FRMPD4 FERM and PDZ domain-containing protein 4, Homo sapiens

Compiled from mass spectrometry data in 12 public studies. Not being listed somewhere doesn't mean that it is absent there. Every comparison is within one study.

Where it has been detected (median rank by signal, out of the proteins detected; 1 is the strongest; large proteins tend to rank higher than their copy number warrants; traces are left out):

skull — rank 840 of 3300 (1 study)
meninges — rank 1200 of 3100 (1 study)
prefrontal cortex — rank 2600 of 8500 (1 study)
aortic smooth muscle cells — rank 2000 of 5300 (1 study)
tumor-associated macrophages — rank 2200 of 4700 (2 studies, 1800 to 2700)
melanoma — rank 3500 of 7300 (1 study)
white matter — rank 4600 of 6900 (1 study)

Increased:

hypoxia (1% O2, 1 week) vs normoxia (21% O2), in human HEK293 wild-type cells: 2.8× (n=3)
doxycycline-induced SPG7 E409Q vs uninduced (DMSO), in human HEK cells with inducible His-tagged SPG7: 1.7× (n=5)
Ngn2-induced neurons (18 days) vs hiPSCs, in human hiPSC-derived Ngn2-induced neurons vs human hiPSCs: 4.3× (n=2)
day 14 of neuronal induction vs undifferentiated iPSCs, in human iPSC-derived cells carrying doxycycline-inducible NGN2, cultured feeder-free: quantified only in Day 14 neurons (n=3)

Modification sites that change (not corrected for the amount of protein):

T579 phosphorylation (Q14CM0): okadaic acid vs untreated, in human retinal pigment epithelial cells: 1.3× lower (n=3)